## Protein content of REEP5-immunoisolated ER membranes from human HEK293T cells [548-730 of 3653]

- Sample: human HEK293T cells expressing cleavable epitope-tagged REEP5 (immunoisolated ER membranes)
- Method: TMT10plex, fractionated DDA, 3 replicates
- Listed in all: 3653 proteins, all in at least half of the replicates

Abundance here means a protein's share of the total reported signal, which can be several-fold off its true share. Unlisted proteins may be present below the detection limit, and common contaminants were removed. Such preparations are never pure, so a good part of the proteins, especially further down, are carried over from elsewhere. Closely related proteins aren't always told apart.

| gene | protein | share (ppm) | known location |
| --- | --- | --- | --- |
| ASH1L | Histone-lysine N-methyltransferase ASH1L | 200 | nucleus and cell junction |
| RPS27 | Small ribosomal subunit protein eS27 | 200 | cytoplasm and nucleus |
| CEP135 | Centrosomal protein of 135 kDa | 200 | cytoplasm and cytoskeleton |
| PLXNB2 | Plexin-B2 | 200 | cell membrane |
| ALKBH1 | Nucleic acid dioxygenase ALKBH1 | 200 | nucleus and mitochondrion |
| DNAJB14 | DnaJ homolog subfamily B member 14 | 200 | endoplasmic reticulum and nucleus |
| TP53I11 | Tumor protein p53-inducible protein 11 | 200 | membrane |
| NOC3L | Nucleolar complex protein 3 homolog | 200 | nucleus and nucleolus |
| AKAP9 | A-kinase anchor protein 9 | 200 | Golgi and cytoplasm |
| MCM7 | DNA replication licensing factor MCM7 | 200 | nucleus and chromosome |
| SLC39A10 | Zinc transporter ZIP10 | 200 | cell membrane and apical cell membrane |
| CDC5L | Cell division cycle 5-like protein | 200 | nucleus and cytoplasm |
| FADS1 | Acyl-CoA (8-3)-desaturase | 200 | endoplasmic reticulum and mitochondrion |
| ATP6AP2 | Renin receptor | 200 | endoplasmic reticulum and lysosome |
| FKBP8 | Peptidyl-prolyl cis-trans isomerase FKBP8 | 200 | mitochondrion |
| TMEM41A | Transmembrane protein 41A | 200 | membrane |
| TM9SF2 | Transmembrane 9 superfamily member 2 | 200 | endosome membrane and Golgi |
| STX4 | Syntaxin-4 | 200 | cell membrane and cell projection |
| GOSR1 | Golgi SNAP receptor complex member 1 | 200 | Golgi |
| TMT1B | Thiol S-methyltransferase TMT1B | 200 | endoplasmic reticulum and lipid droplet |
| ADH5 | Alcohol dehydrogenase class-3 | 200 | cytoplasm |
| USE1 | Vesicle transport protein USE1 | 200 | endoplasmic reticulum |
| UBE2O | (E3-independent) E2 ubiquitin-conjugating enzyme | 200 | cytoplasm and nucleus |
| HS6ST2 | Heparan-sulfate 6-O-sulfotransferase 2 | 200 | membrane |
| P3H3 | Prolyl 3-hydroxylase 3 | 200 | endoplasmic reticulum |
| RAB12 | Ras-related protein Rab-12 | 190 | recycling endosome membrane and lysosome |
| DHRS7 | Dehydrogenase/reductase SDR family member 7 | 190 | endoplasmic reticulum |
| SNX5 | Sorting nexin-5 | 190 | endosome and early endosome |
| SRP72 | Signal recognition particle subunit SRP72 | 190 | cytoplasm and endoplasmic reticulum |
| SUCO | SUN domain-containing ossification factor | 190 | rough endoplasmic reticulum membrane |
| LEMD3 | Inner nuclear membrane protein Man1 | 190 | nucleus |
| LTV1 | Protein LTV1 homolog | 190 | cytoplasm |
| TOR1A | Torsin-1A | 190 | endoplasmic reticulum and nucleus |
| ALG6 | Dolichyl pyrophosphate Man9GlcNAc2 alpha-1,3-glucosyltransferase | 190 | endoplasmic reticulum |
| GFPT1 | Glutamine--fructose-6-phosphate aminotransferase [isomerizing] 1 | 190 |  |
| AP1G1 | AP-1 complex subunit gamma-1 | 190 | Golgi and cytoplasmic vesicle |
| CUX1 | Homeobox protein cut-like 1 | 190 | nucleus |
| SCARB2 | Lysosome membrane protein 2 | 190 | lysosome |
| SLC30A7 | Zinc transporter 7 | 190 | Golgi and cytoplasmic vesicle |
| RAB34 | Ras-related protein Rab-34 | 190 | cytoplasm and Golgi |
| PREB | Guanine nucleotide-exchange factor SEC12 | 190 | endoplasmic reticulum and nucleus |
| GOLGA5 | Golgin subfamily A member 5 | 190 | Golgi |
| SLC12A2 | Solute carrier family 12 member 2 | 180 | basolateral cell membrane |
| BRI3BP | BRI3-binding protein | 180 | mitochondrion |
| SYVN1 | E3 ubiquitin-protein ligase synoviolin | 180 | endoplasmic reticulum |
| CNOT1 | CCR4-NOT transcription complex subunit 1 | 180 | cytoplasm and p-body |
| GLA | Alpha-galactosidase A | 180 | lysosome |
| CNNM3 | Metal transporter CNNM3 | 180 | cell membrane |
| TYW1 | S-adenosyl-L-methionine-dependent tRNA 4-demethylwyosine synthase TYW1 | 180 |  |
| CRACR2A | EF-hand calcium-binding domain-containing protein 4B | 180 | cytoplasm and cytoskeleton |
| EI24 | Etoposide-induced protein 2.4 homolog | 180 | nucleus and cytoplasm |
| PSMD6 | 26S proteasome non-ATPase regulatory subunit 6 | 180 |  |
| AHCYL1 | S-adenosylhomocysteine hydrolase-like protein 1 | 180 | endoplasmic reticulum and cytoplasm |
| TOR1B | Torsin-1B | 180 | endoplasmic reticulum and nucleus |
| PSMD12 | 26S proteasome non-ATPase regulatory subunit 12 | 180 |  |
| PFAS | Phosphoribosylformylglycinamidine synthase | 180 | cytoplasm |
| TSFM | Elongation factor Ts, mitochondrial | 180 | mitochondrion |
| LPCAT4 | Lysophospholipid acyltransferase LPCAT4 | 180 | endoplasmic reticulum |
| OSBP | Oxysterol-binding protein 1 | 180 | cytoplasm and cytosol |
| DDX56 | Probable ATP-dependent RNA helicase DDX56 | 180 | nucleus and nucleolus |
| ADAM9 | Disintegrin and metalloproteinase domain-containing protein 9 | 180 | cell membrane and secreted |
| XRN2 | 5'-3' exoribonuclease 2 | 180 | nucleus and nucleolus |
| GNAS | Guanine nucleotide-binding protein G(s) subunit alpha isoforms XLas | 180 | cell membrane and apical cell membrane |
| HERC1 | Probable E3 ubiquitin-protein ligase HERC1 | 180 | membrane and cytoplasm |
| REEP6 | Receptor expression-enhancing protein 6 | 180 | endoplasmic reticulum and cytoplasmic vesicle |
| ITGAV | Integrin alpha-V | 170 | cell membrane and cell junction |
| COLEC12 | Collectin-12 | 170 | membrane |
| APLP2 | Amyloid beta precursor like protein 2 | 170 | cell membrane and nucleus |
| CYB5R1 | NADH-cytochrome b5 reductase 1 | 170 | membrane |
| YIF1B | Protein YIF1B | 170 | endoplasmic reticulum and Golgi |
| HLA-A | HLA class I histocompatibility antigen, A alpha chain | 170 | cell membrane and endoplasmic reticulum |
| LRCH4 | Leucine-rich repeat and calponin homology domain-containing protein 4 | 170 | cell membrane |
| ACOX1 | Peroxisomal acyl-coenzyme A oxidase 1 | 170 | peroxisome |
| UTP20 | Small subunit processome component 20 homolog | 170 | nucleus and nucleolus |
| ERO1B | ERO1-like protein beta | 170 | endoplasmic reticulum |
| RAB43 | Ras-related protein Rab-43 | 170 | cytoplasmic vesicle and phagosome |
| MBOAT7 | Membrane-bound acylglycerophosphatidylinositol O-acyltransferase MBOAT7 | 170 | endoplasmic reticulum |
| USP9Y | Ubiquitin carboxyl-terminal hydrolase 9Y | 170 |  |
| RAB27A | Ras-related protein Rab-27A | 170 | membrane and melanosome |
| ATG9A | Autophagy-related protein 9A | 170 | preautophagosomal structure membrane and cytoplasmic vesicle |
| CTR9 | RNA polymerase-associated protein CTR9 homolog | 170 | nucleus |
| PRAF2 | PRA1 family protein 2 | 170 | endosome membrane |
| MYCBP2 | E3 ubiquitin-protein ligase MYCBP2 | 170 | nucleus and cell projection |
| SMARCC2 | SWI/SNF complex subunit SMARCC2 | 170 | nucleus |
| LPCAT3 | Lysophospholipid acyltransferase 5 | 170 | endoplasmic reticulum |
| RPL10 | Large ribosomal subunit protein uL16 | 160 | cytoplasm |
| TACC1 | Transforming acidic coiled-coil-containing protein 1 | 160 | cytoplasm and nucleus |
| HEXA | Beta-hexosaminidase subunit alpha | 160 | lysosome |
| NSFL1C | NSFL1 cofactor p47 | 160 | nucleus and Golgi |
| LNPEP | Leucyl-cystinyl aminopeptidase | 160 | cell membrane and secreted |
| AFDN | Afadin | 160 | cell junction and adherens junction |
| GTF3C1 | General transcription factor 3C polypeptide 1 | 160 | nucleus |
| GLG1 | Golgi apparatus protein 1 | 160 | Golgi and cytoplasm |
| TAP2 | Antigen peptide transporter 2 | 160 | endoplasmic reticulum |
| RABL3 | Rab-like protein 3 | 160 |  |
| TMEM201 | Transmembrane protein 201 | 160 | nucleus and cytoplasm |
| NEURL4 | Neuralized-like protein 4 | 160 | cytoplasm and cytoskeleton |
| NUP160 | Nuclear pore complex protein Nup160 | 160 | nucleus and nuclear pore complex |
| MPDU1 | Mannose-P-dolichol utilization defect 1 protein | 160 | membrane |
| PEX14 | Peroxisomal membrane protein PEX14 | 160 | peroxisome |
| PMPCA | Mitochondrial-processing peptidase subunit alpha | 160 | mitochondrion |
| GUSB | Beta-glucuronidase | 160 | lysosome |
| VMP1 | Vacuole membrane protein 1 | 160 | endoplasmic reticulum and cell membrane |
| ACBD5 | Acyl-CoA-binding domain-containing protein 5 | 160 | peroxisome |
| CSNK2A1 | Casein kinase II subunit alpha | 160 | nucleus |
| APOL2 | Apolipoprotein L2 | 160 | cytoplasm |
| SLC25A17 | Peroxisomal membrane protein PMP34 | 160 | cytoplasm and peroxisome |
| CLMN | Calmin | 160 | membrane |
| GNPAT | Dihydroxyacetone phosphate acyltransferase | 150 | peroxisome |
| BET1 | BET1 homolog | 150 | endoplasmic reticulum and Golgi |
| ZHX1 | Zinc fingers and homeoboxes protein 1 | 150 | nucleus |
| GOLGA2 | Golgin subfamily A member 2 | 150 | Golgi and endoplasmic reticulum |
| AKAP12 | A-kinase anchor protein 12 | 150 | cytoplasm and cell cortex |
| NOTCH2 | Neurogenic locus notch homolog protein 2 | 150 | cell membrane and nucleus |
| BPNT1 | 3'(2'),5'-bisphosphate nucleotidase 1 | 150 |  |
| SRSF10 | Serine/arginine-rich splicing factor 10 | 150 | nucleus and cytoplasm |
| SGPP1 | Sphingosine-1-phosphate phosphatase 1 | 150 | endoplasmic reticulum and cell membrane |
| OLA1 | Obg-like ATPase 1 | 150 | cytoplasm and nucleus |
| GALNT4 | Polypeptide N-acetylgalactosaminyltransferase 4 | 150 | Golgi |
| PSMD8 | 26S proteasome non-ATPase regulatory subunit 8 | 150 |  |
| FNDC3B | Fibronectin type III domain-containing protein 3B | 150 | membrane |
| RPS27L | Ribosomal protein eS27-like | 150 |  |
| SCCPDH | Saccharopine dehydrogenase-like oxidoreductase | 150 |  |
| SEC23IP | SEC23-interacting protein | 150 | cytoplasmic vesicle and copii-coated vesicle membrane |
| TMCO1 | Calcium load-activated calcium channel | 150 | endoplasmic reticulum and Golgi |
| GRAMD4 | GRAM domain-containing protein 4 | 150 | mitochondrion and endoplasmic reticulum |
| G3BP1 | Ras GTPase-activating protein-binding protein 1 | 150 | cytoplasm and cytosol |
| PSMC1 | 26S proteasome regulatory subunit 4 | 150 | cytoplasm and nucleus |
| MARS1 | Methionine--tRNA ligase, cytoplasmic | 150 | cytoplasm and cytosol |
| RABGGTB | Geranylgeranyl transferase type-2 subunit beta | 150 |  |
| SOAT1 | Sterol O-acyltransferase 1 | 150 | endoplasmic reticulum |
| UBA2 | SUMO-activating enzyme subunit 2 | 150 | cytoplasm and nucleus |
| SMARCA1 | SWI/SNF-related matrix-associated actin-dependent regulator of chromatin subfamily A member 1 | 150 | nucleus and chromosome |
| CBX5 | Chromobox protein homolog 5 | 150 | nucleus and chromosome |
| STXBP3 | Syntaxin-binding protein 3 | 150 | cytoplasm and cytosol |
| AP3D1 | AP-3 complex subunit delta-1 | 150 | cytoplasm and Golgi |
| LRP1 | Prolow-density lipoprotein receptor-related protein 1 | 150 | cell membrane and membrane |
| ALG2 | Alpha-1,3/1,6-mannosyltransferase ALG2 | 150 | endoplasmic reticulum |
| DMD | Dystrophin | 150 | cell membrane and sarcolemma |
| STK4 | Serine/threonine-protein kinase 4 | 150 | cytoplasm and nucleus |
| APEH | Acylamino-acid-releasing enzyme | 150 | cytoplasm |
| MYO5A | Unconventional myosin-Va | 140 |  |
| CNST | Consortin | 140 | cell membrane and Golgi |
| SEPTIN9 | Septin-9 | 140 | cytoplasm and cytoskeleton |
| REEP2 | Receptor expression-enhancing protein 2 | 140 | membrane |
| GBA1 | Lysosomal acid glucosylceramidase | 140 | lysosome |
| GMPPA | Mannose-1-phosphate guanylyltransferase regulatory subunit alpha | 140 | cytoplasm |
| ACSL1 | Long-chain-fatty-acid--CoA ligase 1 | 140 | mitochondrion and peroxisome |
| FAM114A2 | Protein FAM114A2 | 140 |  |
| UBE2J2 | Ubiquitin-conjugating enzyme E2 J2 | 140 | endoplasmic reticulum |
| CUL1 | Cullin-1 | 140 |  |
| TMEM209 | Transmembrane protein 209 | 140 | membrane and nucleus |
| PCNT | Pericentrin | 140 | cytoplasm and cytoskeleton |
| NUP107 | Nuclear pore complex protein Nup107 | 140 | nucleus and nuclear pore complex |
| NUDT12 | NAD-capped RNA hydrolase NUDT12 | 140 | cytoplasm and peroxisome |
| HK2 | Hexokinase-2 | 140 | mitochondrion and cytoplasm |
| STRN3 | Striatin-3 | 140 | cytoplasm and membrane |
| NUP88 | Nuclear pore complex protein Nup88 | 140 | nucleus and nuclear pore complex |
| LONP1 | Lon protease homolog, mitochondrial | 140 | mitochondrion |
| ISOC1 | Isochorismatase domain-containing protein 1 | 140 |  |
| GSTK1 | Glutathione S-transferase kappa 1 | 140 | peroxisome |
| GOLIM4 | Golgi integral membrane protein 4 | 140 | Golgi and endosome membrane |
| MDN1 | Midasin | 140 | nucleus and nucleolus |
| SSR3 | Translocon-associated protein subunit gamma | 140 | endoplasmic reticulum |
| TMEM9 | Proton-transporting V-type ATPase complex assembly regulator TMEM9 | 140 | lysosome and late endosome membrane |
| MYL12B | Myosin regulatory light chain 12B | 140 |  |
| USP7 | Ubiquitin carboxyl-terminal hydrolase 7 | 140 | nucleus and cytoplasm |
| USO1 | General vesicular transport factor p115 | 140 | cytoplasm and cytosol |
| RAB9A | Ras-related protein Rab-9A | 140 | cell membrane and endoplasmic reticulum |
| CTTN | Src substrate cortactin | 140 | cytoplasm and cytoskeleton |
| VPS13A | Intermembrane lipid transfer protein VPS13A | 140 | mitochondrion and endoplasmic reticulum |
| AHCYL2 | Adenosylhomocysteinase 3 | 140 | cytoplasm and microsome |
| FKBP14 | Peptidyl-prolyl cis-trans isomerase FKBP14 | 130 | endoplasmic reticulum |
| SNX13 | Sorting nexin-13 | 130 | early endosome membrane |
| BOD1L1 | Biorientation of chromosomes in cell division protein 1-like 1 | 130 | chromosome |
| SRSF12 | Serine/arginine-rich splicing factor 12 | 130 | nucleus |
| CNP | 2',3'-cyclic-nucleotide 3'-phosphodiesterase | 130 | membrane and melanosome |
| GOLGA4 | Golgin subfamily A member 4 | 130 | cytoplasm and Golgi |
| SORL1 | Sortilin-related receptor | 130 | Golgi and endosome membrane |
| HSDL2 | Hydroxysteroid dehydrogenase-like protein 2 | 130 | peroxisome and mitochondrion |
| MTX1 | Metaxin-1 | 130 | membrane and mitochondrion |
| NUP98 | Nuclear pore complex protein Nup98-Nup96 | 130 | nucleus and nuclear pore complex |
| THEM6 | Protein THEM6 | 130 | secreted |